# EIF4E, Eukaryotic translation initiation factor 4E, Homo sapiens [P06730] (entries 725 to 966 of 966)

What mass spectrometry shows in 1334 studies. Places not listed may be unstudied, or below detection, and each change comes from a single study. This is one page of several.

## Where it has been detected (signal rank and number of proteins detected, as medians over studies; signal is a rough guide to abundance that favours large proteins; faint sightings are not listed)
right atrium — #2200 of 5200 (2 studies, 1900 to 2500)
breast tumor — #1900 of 4100 (7 studies, 950 to 3200)
hepatocyte-like cells — #1700 of 3300 (1 study)
prefrontal cortex — #2100 of 5100 (2 studies, 940 to 3300)
cartilage chondrocytes — #1700 of 3100 (1 study)
PEO1 cells — #2400 of 6300 (1 study)
CuFi-5 cells — #1800 of 3700 (1 study)
breast cell lines — #1500 of 2300 (1 study)
infected red blood cells (Plasmodium falciparum with Homo sapiens) — #1300 of 1900 (1 study)
MDA-MB-231-LM2 cells — #2300 of 5600 (1 study)
myocardium — #2400 of 6000 (1 study)
cardiac microtissue — #1800 of 3300 (1 study)
ACH-3P cells — #1600 of 2600 (1 study)
metastatic pancreatic ductal adenocarcinoma tumor — #2600 of 7000 (1 study)
brown adipocytes — #1700 of 3100 (1 study)
monocyte-derived dendritic cells — #1400 of 2100 (1 study)
olfactory bulb — #1700 of 3000 (2 studies, 1600 to 1800)
urothelial tumor cells — #1900 of 3700 (1 study)
LM3 cells — #2300 of 5300 (1 study)
B cells — #1700 of 2900 (3 studies, 900 to 2000)
BxPC-3 cells — #1500 of 2400 (1 study)
myospheres — #1600 of 2500 (1 study)
femoral artery — #1900 of 3600 (1 study)
HFFF-TERT fibroblasts (Homo sapiens with human cytomegalovirus) — #2400 of 5800 (1 study)
muscle-tendon tissue — #1800 of 3000 (1 study)
N/TERT-1 keratinocytes — #2700 of 6900 (1 study)
liver spheroids — #2500 of 5900 (1 study)
kidney tubulointerstitium — #2700 of 6800 (1 study)
stem cell-derived cerebral organoids — #2400 of 5600 (1 study)
451Lu cells — #2100 of 4000 (1 study)
organotypic epidermis — #2700 of 6700 (1 study)
left ventricle myocardium — #1800 of 2700 (2 studies, 1700 to 1800)
right ventricle myocardium — #1700 of 2600 (1 study)
RT-112 cells — #1700 of 2600 (1 study)
entorhinal cortex — #2400 of 4800 (1 study)
occipital artery — #2200 of 4200 (1 study)
craniopharyngioma — #2100 of 3600 (1 study)
right atrial appendage — #2100 of 3900 (1 study)
SGBS preadipocytes — #1800 of 2600 (1 study)
JJN-3 cells — #3200 of 8400 (1 study)
HCCLM3 cells — #2700 of 5800 (1 study)
internal thoracic artery endothelial cells — #1900 of 3000 (1 study)
conventional CD4+ T cells — #1900 of 3000 (1 study)
thyroid gland — #2300 of 4100 (2 studies, 1900 to 2600)
LM2 cells — #3000 of 7400 (1 study)
RH36 cells — #2300 of 4300 (1 study)
mitral valve — #2000 of 3000 (1 study)
temporal artery — #2300 of 4200 (1 study)
urinary bladder — #2400 of 4600 (1 study)
temporal lobe — #2200 of 3800 (1 study)
parietal cortex — #2200 of 3700 (1 study)
A549 cells (Homo sapiens with Simian adenovirus Y25 with Severe acute respiratory syndrome coronavirus 2) — #2900 of 6400 (1 study)
medulla oblongata — #2000 of 2900 (1 study)
regulatory T cells — #2100 of 3100 (1 study)
NCI-H929 cells — #3400 of 8500 (1 study)
perirhinal cortex — #2600 of 4900 (1 study)
bronchoalveolar lavage fluid — #2500 of 4600 (1 study)
K029A cells — #3100 of 6600 (1 study)
midbrain organoids — #3000 of 6300 (1 study)
temporal cortex — #2600 of 4800 (2 studies, 2600 to 2700)
MRC-5 cells (Homo sapiens with Simian adenovirus Y25 with Severe acute respiratory syndrome coronavirus 2) — #3000 of 5900 (1 study)
embryoid bodies — #3300 of 7200 (1 study)
SW480 and SW620 cells — #2400 of 3700 (1 study)
proximal tubular epithelial cells — #3200 of 6400 (1 study)
Hep3B2.1-7 cells — #3300 of 6600 (1 study)
pancreatic neuroendocrine neoplasm — #3500 of 7000 (1 study)
nasal mucosa — #2700 of 4000 (1 study)
endometrium — #2700 of 4000 (1 study)
cultured breast cell line — #3700 of 6900 (1 study)
SNU-423 cells — #4000 of 6600 (1 study)

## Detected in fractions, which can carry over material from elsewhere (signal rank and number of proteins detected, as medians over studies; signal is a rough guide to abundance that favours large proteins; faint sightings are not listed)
HEK293F cells, sucrose cushion pellet — #180 of 2000 (1 study)
Jurkat cells, extracellular vesicles — #340 of 3600 (1 study)
engineered vascular tissue, ECM-enriched extract (guanidine) — #530 of 7800 (1 study)
MHCCLM3 cells, extracellular vesicles — #230 of 1500 (1 study)
stem cells from human exfoliated deciduous teeth, culture medium — #290 of 2100 (1 study)
dental pulp stem cells, culture medium — #330 of 2300 (1 study)
IMR-90 cells, insoluble fraction — #590 of 7300 (1 study)
BLaER1 cells, chromatin — #490 of 4800 (1 study)
NCI-H358 cells in decellularized lung scaffold, extracellular matrix extract (Homo sapiens with Rattus norvegicus) — #410 of 3000 (1 study)
HD-MB03 cells, nucleus — #360 of 2200 (1 study)
engineered vascular tissue, soluble extract — #710 of 8100 (1 study)
bone marrow mesenchymal stromal cells, culture medium — #350 of 1900 (1 study)
Expi293F cells, extracellular vesicles — #430 of 2900 (1 study)
LS1034 cells, culture medium — #660 of 5700 (1 study)
MHCC97L cells, extracellular vesicles — #340 of 1500 (1 study)
HEK293 cells, nucleoplasm — #580 of 4000 (1 study)
SK-OV-3 cells, extracellular vesicles — #320 of 1200 (1 study)
HEK293F cells, cytoplasm — #740 of 5700 (1 study)
fibroblasts, organelles — #810 of 6700 (1 study)
MDS-L cells, nucleus — #520 of 2400 (1 study)
fibroblasts, organelles (Homo sapiens with Murine respirovirus) — #880 of 6700 (1 study)
SU-DHL-5 cells, chromatin — #630 of 3400 (1 study)
HEK293F cells, cytosol — #590 of 2900 (1 study)
U2OS cells, microtubule-enriched residue — #600 of 2800 (1 study)
MDA-MB-231 cells, cytosol — #740 of 4200 (1 study)
MEG-01 cells, secretome — #580 of 2300 (1 study)
C-33 A cells, cytoplasm — #630 of 2300 (1 study)
BEAS-2B cells, cytoplasm — #820 of 3800 (1 study)
HCT116 cells, cytoplasm — #730 of 3000 (2 studies, 690 to 760)
apoptotic bodies, extracellular vesicles — #640 of 2200 (1 study)
fetal cortex cerebroids, cellular CHAPS-soluble fraction — #710 of 2700 (1 study)
HEK293 cells, soluble fraction — #920 of 4300 (1 study)
MM.1S cells, cell surface — #770 of 2900 (1 study)
KG-1a cells, SMA-resistant membranes — #740 of 2700 (1 study)
kidney organoids, cellular fraction — #930 of 4100 (1 study)
MDA-MB-231 cells, nucleus — #990 of 4600 (1 study)
brain microvascular endothelial cells, extracellular vesicles — #790 of 2900 (1 study)
SK-BR-3 cells, membranes — #740 of 2500 (1 study)
IMR-90 cells, soluble fraction — #1300 of 7100 (1 study)
HCT116 cells, membranes — #950 of 3800 (1 study)
LNCaP cells, extracellular vesicles — #960 of 3800 (1 study)
MOLM-14 cells, extracellular vesicles — #840 of 2800 (1 study)
HEK293 cells, cytosol — #950 of 3500 (1 study)
HUVEC, culture medium — #900 of 3100 (1 study)
SW480 cells, culture medium — #1200 of 5100 (1 study)
HEK293 cells, mitochondria — #1400 of 7000 (2 studies, 1200 to 1600)
HEK293 cells, Sarkosyl-soluble fraction — #950 of 3300 (1 study)
16HBE14o- cells, microvesicles — #1100 of 3800 (1 study)
naive pluripotent stem cells, chromatin — #1300 of 5600 (1 study)
colorectal cancer organoids, culture medium — #1100 of 3700 (1 study)
foreskin fibroblasts, cytoplasm — #1400 of 5900 (1 study)
neuroblastoma xenograft, plasma membrane — #1200 of 4400 (1 study)
16HBE14o- cells, microvesicles (Homo sapiens with Mycobacteroides abscessus) — #1300 of 4500 (1 study)
metastatic melanoma tissue, extracellular vesicles — #1600 of 6000 (1 study)
fibroblasts, cytosol (Homo sapiens with Murine respirovirus) — #1600 of 5900 (1 study)
fibroblasts, cytosol — #1700 of 6100 (1 study)
HEK293T cells, microsomes — #1800 of 6400 (1 study)
iPSC-derived cardiac fibroblast matrix, decellularized extracellular matrix — #1700 of 5700 (1 study)
glioblastoma cells, mitochondria-associated membranes — #2100 of 7500 (1 study)

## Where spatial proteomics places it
cytosol, including cytoskeleton — HCC827 cells, NCI-H322 cells, U251 cells
ribosome — SGBS adipocytes, CFBE41o- cells

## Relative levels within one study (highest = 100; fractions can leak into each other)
liver sinusoidal endothelial cells 100, hepatic stellate cells 92, hepatocytes 49, Kupffer cells 26
RKO cells 100, induced pluripotent stem cells 71, HT-29 cells 52
EOL-1 cells 100, MM6 cells 93, ME-1 cells 92, PL-21 cells 89, down to KG-1 cells 44
SU.86.86 cells 100, TT cells 99, COR-L24 cells 55, KYSE-270 cells 48
SK-BR-3 cells membranes 100, PNT2 cells membranes 48
fractions of trophectoderm stem cells: whole 100, extracellular vesicles 43
pelvis 100, vertebra 71, skull 50
K562 cells 100, BLM cells 92, SK-MEL-2 cells 76, MCF7 cells 70, down to A431 cells 50
SW1990 cells 100, HPAC cells 90, Panc 10.05 cells 87, AsPC-1 cells 81, down to PANC-1 cells 40
fractions of neural stem cells: cytosol 100, whole 86, nucleus 35
fractions of MDA-MB-231 cells: small extracellular vesicles 100, blebbisomes 52, large extracellular vesicles 43, motile vesicles 37

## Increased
PeS-9 (4 µM, 48 h) vs DMSO vehicle [human 22Rv1 prostate cancer cells]: 1.7× (n=3)
EBV infection (4 days) vs uninfected [primary B cells isolated from human peripheral blood and cultured]: 1.4× (n=3)
EBV infection (7 days) vs uninfected [primary B cells isolated from human peripheral blood and cultured]: 1.3× (n=3)
triple-negative breast tumor vs matched adjacent non-tumor tissue [surgically resected breast tissue from patients with triple-negative breast cancer]: 1.9× (n=9)
SARS-CoV-2 infection (24 h) vs mock [human Calu-3 cells]: 1.4× (n=3)
MG132 vs DMSO in cysteine-free medium [human HEK293T cells]: 1.6× (n=4)
chronic BRAF-inhibitor resistant vs parental, both DMSO-treated [human K029A melanoma cells]: 1.3× (n=3)
radioresistant OE33R vs parental radiosensitive OE33P [human OE33 oesophageal adenocarcinoma cells]: 1.7× (n=4)
5 uM brequinar (7 days) vs DMSO [human PaTu-8902 pancreatic cancer cells]: 1.4× (n=3)
48 h after enzymatic dissociation vs undissociated monolayer [human induced pluripotent stem cell-derived retinal pigment epithelium monolayers]: 1.4× (n=3)
reconditioning with whole blood vs decellularized [tissue-engineered human veins]: 2.3× (n=15)

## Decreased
osteogenic induction for 14 days vs growth medium (day 0), mock control cells [human ASC/TERT1 adipose-derived mesenchymal stem cells carrying an empty vector]: 1.6× (n=3)
ARDS vs healthy control [sorted CD14++CD16- classical blood monocytes of adults]: 3.5× (n=4)
embryoid bodies vs iPSCs [embryoid bodies differentiated from human hi12 iPSCs vs human hi12 induced pluripotent stem cells]: 1.4× (n=3)
CSC-enriched spheroids in serum-free 3D culture vs adherent parental cells in serum-containing medium [human HCT116 colorectal cancer cells]: 2× (n=3)
MRPS27 knockout vs wild type [human HEK293 cells]: 1.6× (n=4)
Torin2 (24 h) vs DMSO [human HMC3 microglial cells]: 1.6× (n=3)
MERS-CoV infection (24 h) vs mock [human Huh7 hepatoma cells]: 1.3× (n=3)
day 14 of neuronal induction vs undifferentiated iPSCs [human iPSC-derived cells carrying doxycycline-inducible NGN2, cultured feeder-free]: 1.5× (n=3)
IFNγ plus LPS (48 h) vs untreated [macrophages differentiated from human induced pluripotent stem cells]: 1.6× (n=3)
day 7 of neuronal differentiation vs undifferentiated iPSCs [human KOLF2.1J iPSCs differentiated into neurons in culture]: 1.5× (n=5)
day 5 vs day 0 of doxycycline-induced NGN3 differentiation [human NGN3-inducible iPSC-derived neurons (NGN3m line) differentiated in culture]: 1.9× (n=3)
day 5 vs day 3 of doxycycline-induced NGN3 differentiation [human NGN3-inducible iPSC-derived neurons (NGN3m line) differentiated in culture]: 2.2× (n=3)
day 7 of differentiation vs day 0 iPSCs [human Ff-I01 iPSCs differentiated into hepatocyte-like cells in 2D culture]: 1.9× (n=3)
day 9 of differentiation vs day 0 iPSCs [human Ff-I01 iPSCs differentiated into hepatocyte-like cells in 2D culture]: 1.8× (n=3)
day 11 of differentiation vs day 0 iPSCs [human Ff-I01 iPSCs differentiated into hepatocyte-like cells in 2D culture]: 1.8× (n=3)
day 13 of differentiation vs day 0 iPSCs [human Ff-I01 iPSCs differentiated into hepatocyte-like cells in 2D culture]: 1.9× (n=3); this study has 2 more such comparisons
100 nM CG-428 (2 h) vs DMSO [human KM-12 colorectal cancer cells]: 1.7× (n=3)
neural progenitor cells vs pluripotent stem cells [neural progenitor cells differentiated from human induced pluripotent stem cells vs human induced pluripotent stem cells]: 1.9× (n=6)
day 3 vs day 0 of neuronal induction, 2D culture [human ReNcell neural stem cells differentiated into neurons]: 1.4× (n=2)
day 8 vs day 0 of neuronal induction, 2D culture [human ReNcell neural stem cells differentiated into neurons]: 1.8× (n=2)
day 18 vs day 0 of neuronal induction, 2D culture [human ReNcell neural stem cells differentiated into neurons]: 1.7× (n=2)
day 8 vs day 0 of neuronal induction, 3D culture [human ReNcell neural stem cells differentiated into neurons]: 1.7× (n=2)
day 18 vs day 0 of neuronal induction, 3D culture [human ReNcell neural stem cells differentiated into neurons]: 1.8× (n=2)
FLCN knockout vs FLCN wild-type [human RPTEC/TERT1 renal proximal tubular epithelial cells]: 1.7× (n=3)
retinoic acid in 10% FBS for 6 days vs undifferentiated [human SH-SY5Y neuroblastoma cells]: 1.9× (n=3)
retinoic acid then retinoic acid plus TPA in 10% FBS for 6 days vs undifferentiated [human SH-SY5Y neuroblastoma cells]: 1.7× (n=3)
retinoic acid in 3% FBS for 6 days vs undifferentiated [human SH-SY5Y neuroblastoma cells]: 1.6× (n=3)
SW620 vs SW480 cells [human SW620 colorectal adenocarcinoma cells vs human SW480 colorectal adenocarcinoma cells]: 1.4× (n=3)
H2O2 (60 min) vs untreated [chromatin fraction of human U2OS cells]: 1.8× (n=4)

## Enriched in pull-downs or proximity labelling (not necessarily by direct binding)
Nsp1 pull-down vs control pull-down [affinity purifications from human cells expressing SARS-CoV-2 Nsp1]: quantified only in Nsp1 (n=3)
Sid bait pull-down vs resin without bait, untreated cells [Sid-bait resin pull-downs from human cultured cells]: quantified only in untreated, Sid (n=3)
Sid bait pull-down vs resin without bait, monensin-treated cells [Sid-bait resin pull-downs from human cultured cells]: quantified only in monensin, Sid (n=3)
PHB2-BirA*-Flag pull-down vs BirA*-Flag alone [streptavidin pull-downs from human cultured cells expressing BirA*-Flag fusions]: 5.6× (n=3)
RING1B pull-down vs IgG control, cycling cells [anti-RING1B pull-downs from human fibroblasts vs anti-IgG pull-downs from human fibroblasts]: quantified only in Cycling RING1B (n=3)
RNA1.2 sense probe vs antisense probe [lncRNA RAP-MS pull-downs from human foreskin fibroblasts lytically infected with HCMV Toledo]: quantified only in RNA1.2 sense (n=2)
RNA4.9 sense probe vs antisense probe [lncRNA RAP-MS pull-downs from human foreskin fibroblasts lytically infected with HCMV Toledo]: quantified only in RNA4.9 sense (n=2)
RNA2.7 sense probe vs antisense probe [lncRNA RAP-MS pull-downs from human foreskin fibroblasts lytically infected with HCMV Toledo]: quantified only in RNA2.7 sense (n=2)
anti-PDZD8 immunoprecipitation vs no-antibody control [immunoprecipitates from DSP-crosslinked human HCT116 cells]: quantified only in PDZD8 IP (n=3)
anti-Protrudin immunoprecipitation vs no-antibody control [immunoprecipitates from DSP-crosslinked human HCT116 cells]: quantified only in Protrudin IP (n=3)
BirA*-FLAG-HDLBP induced (doxycycline) vs uninduced, both with biotin [streptavidin pull-downs of biotinylated proteins from human HEK293 Flp-In T-REx cells carrying BirA*-FLAG-HDLBP]: quantified only in HDLBP BioID (n=2)
TurboID-UPF3B wild type vs TurboID control [proximity-labelled proteins in human Flp-In T-REx 293 UPF3B knockout cells]: quantified only in UPF3B wild type (n=3)
RNPS1 C-terminal deletion-TurboID vs NLS-TurboID control [streptavidin pull-downs of biotinylated proteins from human HEK293 Flp-In T-REx cells expressing FLAG-TurboID constructs]: quantified only in RNPS1 DelC (n=4)
RNPS1 RRM-TurboID vs NLS-TurboID control [streptavidin pull-downs of biotinylated proteins from human HEK293 Flp-In T-REx cells expressing FLAG-TurboID constructs]: quantified only in RNPS1 RRM (n=4)
COX4-FLAG pull-down vs untagged control [anti-FLAG pull-downs from human HEK293 cells]: 2.1× (n=3)
hydroxylamine-treated (S-palmitoylated protein enrichment) vs no hydroxylamine control [acyl-biotin exchange streptavidin pull-downs from human HEK293 cells]: quantified only in hydroxylamine (n=4)
StrepII-GIGYF2 pull-down vs mock transfection beads [StrepII pull-downs from human HEK293T cells]: 2.3× (n=3)
StrepII-GIGYF2 pull-down with RNase A vs mock transfection beads [StrepII pull-downs from human HEK293T cells]: 2.5× (n=3)
APEX2-HspB2 with equimolar HspB3 vs APEX2-NLS control [streptavidin pull-downs of biotinylated proteins from human HEK293T cells]: quantified only in HspB2 + HspB3 equimolar (n=2)
HA-PRRC2B long pull-down vs HA-mCherry control [anti-HA pull-downs from human HEK293T cells transiently expressing HA-tagged proteins]: 4.7× (n=4)
TOMM22-FLAG pull-down vs empty vector pull-down, both after tBu-PhoX crosslinking [anti-FLAG pull-downs from mitochondria of human HEK293T cells]: quantified only in TOMM22-FLAG crosslinked (n=5)
RPL28-9xFLAG pull-down vs parental HEK293T pull-down [anti-FLAG pull-downs from human HEK293T cells]: 2.9× (n=4)
RPS18-9xFLAG pull-down vs parental HEK293T pull-down [anti-FLAG pull-downs from human HEK293T cells]: 2.8× (n=4)
HBc-HA pull-down vs empty vector control pull-down [anti-HA pull-downs from human HepG2-NTCP cells transfected with empty vector or HA-tagged hepatitis B virus core protein]: 2.2× (n=3)
HA-tagged IGF2BP2 pull-down vs empty-vector control pull-down, mock-infected [anti-HA pull-downs from human Huh7.5 hepatoma cells]: 3.7× (n=5)
HA-tagged IGF2BP2 pull-down vs empty-vector control pull-down, Zika virus-infected [anti-HA pull-downs from human Huh7.5 hepatoma cells]: 4.5× (n=5)
TYK2-TurboID vs TurboID-GFP-NES, no IFN-α2 [streptavidin pull-downs of biotinylated proteins from human MRC-5/hTERT lung fibroblasts expressing TurboID fusions]: quantified only in TYK2 0 min (n=3)
TYK2-TurboID vs TurboID-GFP-NES, both with IFN-α2 for 20 min [streptavidin pull-downs of biotinylated proteins from human MRC-5/hTERT lung fibroblasts expressing TurboID fusions]: quantified only in TYK2 20 min (n=3)
BirA-KINDLIN3 vs wild type, both with biotin [streptavidin pull-downs from human NB4 promyelocytic leukemia cells differentiated with ATRA for 7 days]: 7.4× (n=3)
BirA-KINDLIN3 vs wild type, both without added biotin [streptavidin pull-downs from human NB4 promyelocytic leukemia cells differentiated with ATRA for 7 days]: 2.4× (n=3)
anti-BOLL pull-down vs IgG control pull-down [immunoprecipitates from oocyte-like cells differentiated from human H9 embryonic stem cells with BMP4 and BOLL overexpression]: 15× (n=2)
surface-biotinylated capture vs control capture, hypoxia [streptavidin pull-downs from patient-derived glioblastoma culture U3017MG]: 9.4× (n=3)
endocytosed biotinylated capture vs control capture, hypoxia [streptavidin pull-downs from patient-derived glioblastoma culture U3017MG]: 5.7× (n=3)
FOSL1 pull-down vs control IgG [anti-FOSL1 immunoprecipitates from in vitro differentiated human Th17 cells derived from umbilical cord blood naive CD4+ T cells]: 6.2× (n=3)
5' cap ssRNA vs 5' hydroxyl ssRNA [nucleic acid affinity pull-downs from lysates of human THP-1 cells]: 40× (n=3)
5' cap0 ssRNA vs 5' hydroxyl ssRNA [nucleic acid affinity pull-downs from lysates of human THP-1 cells]: 940× (n=3)
5' cap1 ssRNA vs 5' hydroxyl ssRNA [nucleic acid affinity pull-downs from lysates of human THP-1 cells]: 410× (n=3)
5' cap0 dsRNA vs 5' hydroxyl dsRNA [nucleic acid affinity pull-downs from lysates of human THP-1 cells]: quantified only in dsRNA-CAP0 (n=4)
G3BP1-APEX vs NES-APEX pull-down, both with QUMA-1 and arsenate stress [streptavidin pull-downs of APEX-biotinylated proteins from tetracycline-induced human U2OS cells under sodium arsenate stress]: 2.4× (n=4)

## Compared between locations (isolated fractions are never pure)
cancer-associated fibroblasts vs cancer cell lines [Homo sapiens]: 1.8× higher (n=3)
nucleus vs cytosol, resting cells [Homo sapiens CD4+ T cells]: 2.8× lower (n=3)
membrane/organelle fraction vs cytosol, resting cells [Homo sapiens CD4+ T cells]: 2.4× lower (n=3)
isolated cerebral vessels vs bulk cortical tissue [cortical brain tissue of healthy adult humans]: 2.7× lower (n=4)
cultured fibroblasts vs cultured keratinocytes [Homo sapiens]: 3.2× higher (n=5)
nuclear vs cytoplasmic fraction, mock-infected [Homo sapiens foreskin fibroblasts]: 3.8× lower (n=3)
nuclear fraction vs cytoplasmic fraction [Homo sapiens HEK293F cells]: 4× lower (n=4)
HT-29 cells vs iPSCs [Homo sapiens]: 1.3× lower (n=3)
hiPS cells vs HEK293 cells, both carrying inducible KRAB-dCas9 [Homo sapiens]: 2.3× higher (n=3)
liver sinusoidal endothelial cells vs hepatocytes [Homo sapiens]: 2× higher (n=3)
MoVes vs small EVs [extracellular vesicles from human MDA-MB-231 breast cancer cells]: 2.6× lower (n=3)
nucleus vs whole cell input [human neural stem cells]: 2.3× lower (n=4)
nucleus vs cytosol [human neural stem cells]: 2.8× lower (n=4)
RKO cells vs iPSCs [Homo sapiens]: 1.4× higher (n=3)
skull vs pelvis [Homo sapiens]: 2× lower (n=15)
small membrane-bound remnants vs cell lysate [human SW480 colorectal cancer cells]: 1.6× higher (n=3)
extruded nanovesicles vs whole cell lysate [Homo sapiens trophectoderm stem cells]: 5.1× lower (n=5)
extracellular vesicles vs whole cell lysate [Homo sapiens trophectoderm stem cells]: 2.2× lower (n=6)

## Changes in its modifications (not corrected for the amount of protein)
S209 phosphorylation (P06730): Prostetin (250 nM, 1 h) vs DMSO, both stimulated with bFGF [human D425 medulloblastoma cells]: 1.5× lower (n=3)
T11 phosphorylation (P06730): 10% serum (10 min) vs untreated [human DLD-1 cells]: 2.3× lower (n=4)
T11 phosphorylation (P06730): 10% serum (10 min) vs untreated [human ML-1 cells]: 2× lower (n=4)